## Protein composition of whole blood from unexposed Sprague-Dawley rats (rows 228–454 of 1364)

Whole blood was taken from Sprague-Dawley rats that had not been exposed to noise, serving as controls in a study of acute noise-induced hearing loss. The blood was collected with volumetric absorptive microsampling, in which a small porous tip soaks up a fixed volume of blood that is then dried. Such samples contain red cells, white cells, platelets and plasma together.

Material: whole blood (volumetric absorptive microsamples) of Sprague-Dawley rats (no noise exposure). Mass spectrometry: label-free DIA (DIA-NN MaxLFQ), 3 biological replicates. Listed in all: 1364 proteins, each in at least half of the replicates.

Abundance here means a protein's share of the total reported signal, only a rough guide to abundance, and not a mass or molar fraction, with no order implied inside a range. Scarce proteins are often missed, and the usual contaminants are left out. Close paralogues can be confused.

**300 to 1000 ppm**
gene	protein id	protein name
Apoc2	G3V8D4	Apolipoprotein C-II
Carhsp1	Q9WU49	Calcium-regulated heat stable protein 1
Crp	P48199	C-reactive protein
Itih3	A0A8I6ALV3	Inter-alpha-trypsin inhibitor heavy chain H3
Plg	Q01177	Plasminogen
Pon1	P55159	Serum paraoxonase/arylesterase 1
Ppib	P24368	Peptidyl-prolyl cis-trans isomerase B
Rpl23a	P62752	Large ribosomal subunit protein uL23
Rpl3	P21531	Large ribosomal subunit protein uL3
Rps7	P62083	Small ribosomal subunit protein eS7
Slc2a3	A0A0G2JT05	Solute carrier family 2, facilitated glucose transporter member 3
Tpi1	P48500	Triosephosphate isomerase

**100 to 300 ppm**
gene name	accession	name
Abcc4	F1M3J4	ATP-binding cassette subfamily C member 4
Abcg2	Q80W57	Broad substrate specificity ATP-binding cassette transporter ABCG2
Abhd16a	Q6MG55	Phosphatidylserine lipase ABHD16A
Acsl1	P18163	Long-chain-fatty-acid--CoA ligase 1
Actn1	Q9Z1P2	Alpha-actinin-1
Adam10	Q10743	Disintegrin and metalloproteinase domain-containing protein 10
Adpgk	G3V784	ADP-dependent glucokinase
Adsl	A0A8I5ZTN5	Adenylosuccinate lyase
Afm	P36953	Afamin
Aldh2	P11884	Aldehyde dehydrogenase, mitochondrial
Aldoa	P05065	Fructose-bisphosphate aldolase A
Alox15	Q02759	Polyunsaturated fatty acid lipoxygenase ALOX15
Ano6	A0A8I5Y1S2	Anoctamin
Apob	F1M6Z1	Apolipoprotein B-100
Apol2	M0RBH1	Apolipoprotein L2
Arl6ip1	Q7TMZ5	ADP-ribosylation factor like GTPase 6 interacting protein 1
Arl6ip5	Q9ES40	PRA1 family protein 3
Atl2	F1LQ09	Atlastin GTPase 2
Atl3	Q0ZHH6	Atlastin-3
Atp1b2	P13638	Sodium/potassium-transporting ATPase subunit beta-2
Atp2a2	P11507	Sarcoplasmic/endoplasmic reticulum calcium ATPase 2
Atp5f1a	P15999	ATP synthase F(1) complex subunit alpha, mitochondrial
Atp5f1b	P10719	ATP synthase F(1) complex catalytic subunit beta, mitochondrial
Atp5f1c	P35435	ATP synthase F(1) complex subunit gamma, mitochondrial
Atp5f1d	P35434	ATP synthase F(1) complex subunit delta, mitochondrial
Atp5me	P29419	ATP synthase F(0) complex subunit e, mitochondrial
Atp5mf	D3ZAF6	ATP synthase F(0) complex subunit f, mitochondrial
Atp5pb	P19511	ATP synthase peripheral stalk subunit b, mitochondrial
Atp5pd	P31399	ATP synthase peripheral stalk subunit d, mitochondrial
Atp6v0a1	P25286	V-type proton ATPase 116 kDa subunit a 1
Blvrb	A6J9C6	Flavin reductase (NADPH)
C4bpa	Q63514	C4b-binding protein alpha chain
Calu	G3V6S3	Calumenin
Capn5	A0A0G2JYD8	Calpain-5
Cct3	Q6P502	T-complex protein 1 subunit gamma
Cct6a	A0A8I5ZY35	Chaperonin containing TCP1 subunit 6A
Cct7	A0A8I6AR12	T-complex protein 1 subunit eta
Cd55	A0A8I5XWT0	CD55 molecule (Cromer blood group)
Cd93	Q9ET61	Complement component C1q receptor
Ces1c	P10959	Carboxylesterase 1C
Cnn2	D3ZRX9	Calponin
Cox4i1	P10888	Cytochrome c oxidase subunit 4 isoform 1, mitochondrial
Cox5a	P11240	Cytochrome c oxidase subunit 5A, mitochondrial
Cox5b	P12075	Cytochrome c oxidase subunit 5B, mitochondrial
Cox6c2	P11951	Cytochrome c oxidase subunit 6C-2
Cp	A0A0G2K9I6	Ceruloplasmin
Cpn1	Q9EQV8	Carboxypeptidase N catalytic chain
Cracd	D4A5F4	Capping protein inhibiting regulator of actin dynamics
Ctse	P16228	Cathepsin E
Cyb5a	P00173	Cytochrome b5
Daam1	A0A8I6GM04	Disheveled-associated activator of morphogenesis 1
Daglb	A0A0U1RRW6	Diacylglycerol lipase-beta
Dhrs11	G3V978	Dehydrogenase/reductase SDR family member 11
Diaph1	F1M775	Protein diaphanous homolog 1
Dnph1	O35820	5-hydroxymethyl-dUMP N-hydrolase
Dpep2	Q5M872	Dipeptidase 2
Ehd1	Q641Z6	EH domain-containing protein 1
Ehd3	Q8R491	EH domain-containing protein 3
Eif5a	Q3T1J1	Eukaryotic translation initiation factor 5A-1
Eno1	P04764	Alpha-enolase
ENSRNOG00000062500	A0A8I5Y2B8	
Erp44	A6KJF6	Endoplasmic reticulum resident protein 44
Esd	B0BNE5	S-formylglutathione hydrolase
Fcer1g	P20411	High affinity immunoglobulin epsilon receptor subunit gamma
Fermt3	B2GVB9	FERM domain containing kindlin 3
Fetub	Q9QX79	Fetuin-B
Fgl2	G3V7P2	Fibrinogen-like 2
Fhod1	A0A0G2JZ38	Formin homology 2 domain containing 1
Fn3krp	B2RYN1	protein-ribulosamine 3-kinase
Gclm	P48508	Glutamate--cysteine ligase regulatory subunit
Gde1	Q9JL55	Glycerophosphodiester phosphodiesterase 1
Glipr2	A0A8I5ZJ62	Golgi-associated plant pathogenesis-related protein 1
Gna13	Q6Q7Y5	Guanine nucleotide-binding protein subunit alpha-13
Gnai2	P04897	Guanine nucleotide-binding protein G(i) subunit alpha-2
Gnb2	P54313	Guanine nucleotide-binding protein G(I)/G(S)/G(T) subunit beta-2
Gpx1	P04041	Glutathione peroxidase 1
Gpx4	P36970	Phospholipid hydroperoxide glutathione peroxidase
Gtpbp1	D2XV59	GTP-binding protein 1
Hagh	F1LQI1	Hydroxyacylglutathione hydrolase, mitochondrial
Hbe1l-ps1	A0A8I5ZV52	
Hk1	A0A8I5YBQ4	hexokinase
Hp	P06866	Haptoglobin
Hps5	A0A0G2JWL2	Hermansky-Pudlak syndrome 5 protein homolog
Hsp90b1	Q66HD0	Endoplasmin
Hspa8	P63018	Heat shock cognate 71 kDa protein
Hspd1	P63039	60 kDa heat shock protein, mitochondrial
Icam4	D3ZP29	Intercellular adhesion molecule 4
Idh3a	Q99NA5	Isocitrate dehydrogenase [NAD] subunit alpha, mitochondrial
Igh-1a	P20761	Ig gamma-2B chain C region
Ighm	A0A8I6APC0	Immunoglobulin heavy constant epsilon
Immt	A0A0G2JVH4	MICOS complex subunit MIC60
Inf2	E9PT22	Inverted formin-2
Ipo5	D4A781	Importin 5
Itgav	F1LZX9	Integrin subunit alpha V
Itgb1	A0A8I6GKJ1	Integrin beta
Itgb2	B2RYB8	Integrin beta
Kif5b	Q2PQA9	Kinesin-1 heavy chain
Kng1	P08934	Kininogen-1
Krt8	Q10758	Keratin, type II cytoskeletal 8
Lasp1	Q99MZ8	LIM and SH3 domain protein 1
Ldha	A0A8I6AMT0	L-lactate dehydrogenase
Lman1	A0A0G2JXC1	Lectin, mannose-binding, 1
Lnpk	A0A8I6AVM8	
Lpcat1	Q1HAQ0	Lysophosphatidylcholine acyltransferase 1
Lpcat3	Q5FVN0	Lysophospholipid acyltransferase 5
Ly6g6f	A0A140TAE8	Lymphocyte antigen 6 complex locus protein G6d
Mavs	Q66HG9	Mitochondrial antiviral-signaling protein
Mpst	P97532	3-mercaptopyruvate sulfurtransferase
Mthfd1	A0A8I5ZJK8	C-1-tetrahydrofolate synthase, cytoplasmic
Myadm	Q6VBQ5	Myeloid-associated differentiation marker
Myl9	B0BMS8	Myosin light chain 9
Ndufa4	A6IDY9	Cytochrome c oxidase subunit NDUFA4
O55006	O55006	Protein RoBo-1
P4hb	P04785	Protein disulfide-isomerase
Pcbp1	A0A8I6AH91	Poly(rC) binding protein 1
Pdia6	Q63081	Protein disulfide-isomerase A6
Pfkl	P30835	ATP-dependent 6-phosphofructokinase, liver type
Pfn1	P62963	Profilin-1
Pgrmc2	Q5XIU9	Membrane-associated progesterone receptor component 2
Phb1	P67779	Prohibitin 1
Piezo1	Q0KL00	Piezo-type mechanosensitive ion channel component 1
Pklr	P12928	Pyruvate kinase PKLR
Pla2g2a	P14423	Phospholipase A2, membrane associated
Plek	Q4KM33	Pleckstrin
Plekhf2	B1WBV4	Pleckstrin homology domain-containing family F member 2
Plscr3	Q6QBQ4	Phospholipid scramblase 3
Ppbp	A6KKE5	CXC chemokine RTCK1
Ppia	P10111	Peptidyl-prolyl cis-trans isomerase A
Ppp2ca	P63331	Serine/threonine-protein phosphatase 2A catalytic subunit alpha isoform
Ppp2r1a	Q5XI34	Protein phosphatase 2 scaffold subunit A alpha
Prdx1	Q63716	Peroxiredoxin-1
Psmb2	P40307	Proteasome subunit beta type-2
Psmb6	P28073	Proteasome subunit beta type-6
Psmc3	Q63569	26S proteasome regulatory subunit 6A
Psmc5	P62198	26S proteasome regulatory subunit 8
Ptgs1	Q63921	Prostaglandin G/H synthase 1
Ptpn11	P41499	Tyrosine-protein phosphatase non-receptor type 11
Ptprj	A0A8I6GK94	
Pttg1ip	Q6P767	Pituitary tumor-transforming gene 1 protein-interacting protein
Rab14	P61107	Ras-related protein Rab-14
Rab1A	Q6NYB7	Ras-related protein Rab-1A
Rab5b	A1L1J8	small monomeric GTPase
Rab5c	B0BNK1	small monomeric GTPase
Ralb	P36860	Ras-related protein Ral-B
Rap1b	Q62636	Ras-related protein Rap-1b
Rap2b	P61227	Ras-related protein Rap-2b
Rasgrp2	P0C643	RAS guanyl-releasing protein 2
Reep6	Q5XI60	Receptor expression-enhancing protein 6
Ripor3	D3ZX40	RIPOR family member 3
Rlc-a	P13832	Myosin regulatory light chain RLC-A
Rock1	Q63644	Rho-associated protein kinase 1
Rpl10	Q6PDV7	Large ribosomal subunit protein uL16
Rpl11	P62914	Large ribosomal subunit protein uL5
Rpl17	P24049	Large ribosomal subunit protein uL22
Rpl18	P12001	Large ribosomal subunit protein eL18
Rpl18a	P62718	Large ribosomal subunit protein eL20
Rpl30	P62890	Large ribosomal subunit protein eL30
Rpl31	P62902	Large ribosomal subunit protein eL31
Rpl4	Q6P3V9	Large ribosomal subunit protein uL4
Rpl7a	P62425	Large ribosomal subunit protein eL8
Rpn1	Q6P7A7	Dolichyl-diphosphooligosaccharide--protein glycosyltransferase subunit 1
Rps11	P62282	Small ribosomal subunit protein uS17
Rps13	P62278	Small ribosomal subunit protein uS15
Rps15a	P62246	Small ribosomal subunit protein uS8
Rps16	P62250	Small ribosomal subunit protein uS9
Rps2-ps42	A0A8J8XHT4	
Rps20	P60868	Small ribosomal subunit protein uS10
Rps23	P62268	Small ribosomal subunit protein uS12
Rps24	P62850	Small ribosomal subunit protein eS24
Rps3	P62909	Small ribosomal subunit protein uS3
S100a9	P50116	Protein S100-A9
Scamp2	A0A8I6GL39	Secretory carrier-associated membrane protein
Sec22b	Q4KM74	Vesicle-trafficking protein SEC22b
Sec62	A0A8I6A8V9	Translocation protein SEC62
Sfxn1	Q63965	Sideroflexin-1
Slc3a2	Q794F9	Amino acid transporter heavy chain SLC3A2
Slc43a3	A0A8I5ZXF0	Solute carrier family 43, member 3
Spcs2	D3ZD11	Signal peptidase complex subunit 2
Spcs3	D3ZF12	Signal peptidase complex subunit 3
Sptan1	P16086	Spectrin alpha chain, non-erythrocytic 1
Sptbn1	G3V6S0	Spectrin beta chain
Stx11	A0A0G2K516	Syntaxin-11
Stx2	P50279	Syntaxin-2
Syne1	A0A8I5ZJB9	Spectrin repeat containing nuclear envelope protein 1
Sypl1	A0A8I6A9E4	Synaptophysin-like 1
Tcp1	P28480	T-complex protein 1 subunit alpha
Tgfb1	P17246	Transforming growth factor beta-1 proprotein
Timp3	Q4V8L0	Metalloproteinase inhibitor 3
Tm9sf3	A0A8I6A822	Transmembrane 9 superfamily member
Tmed10	Q63584	Transmembrane emp24 domain-containing protein 10
Tmed9	Q5I0E7	Transmembrane emp24 domain-containing protein 9
Tmem245	D3ZXD8	Transmembrane protein 245
Trim56	A0A8I6G8D1	E3 ubiquitin-protein ligase TRIM56
Tspan33	D3Z967	Tetraspanin
Ube2o	A0A8I6A0W6	(E3-independent) E2 ubiquitin-conjugating enzyme
Ube2v2	Q7M767	Ubiquitin-conjugating enzyme E2 variant 2
Uqcrc1	Q68FY0	Cytochrome b-c1 complex subunit 1, mitochondrial
Uqcrc2	P32551	Cytochrome b-c1 complex subunit 2, mitochondrial
Urah	D3ZCS9	5-hydroxyisourate hydrolase
Vamp8	Q9WUF4	Vesicle-associated membrane protein 8
Vasp	F7EWC1	Vasodilator-stimulated phosphoprotein
Vcp	P46462	Transitional endoplasmic reticulum ATPase
Vdac2	P81155	Non-selective voltage-gated ion channel VDAC2
Vim	P31000	Vimentin
Vps13c	A0A8I5ZMR7	Vacuolar protein sorting 13 homolog C
Vta1	A0A8I6A5Y0	
Ybx1	P62961	Y-box-binding protein 1
Yod1	Q32Q05	Ubiquitin thioesterase OTU1
Ywhaz	P63102	14-3-3 protein zeta/delta
Zyx	A0A8I6GKY5	Zyxin

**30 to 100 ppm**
gene name	accession	description
Cct2	Q5XIM9	T-complex protein 1 subunit beta
Kng2	A0A8I6AXR2	Kininogen 2
LOC103690888	D3Z9F6	
Lrig1	M0RB60	Leucine-rich repeats and immunoglobulin-like domains 1
Tufm	P85834	Elongation factor Tu, mitochondrial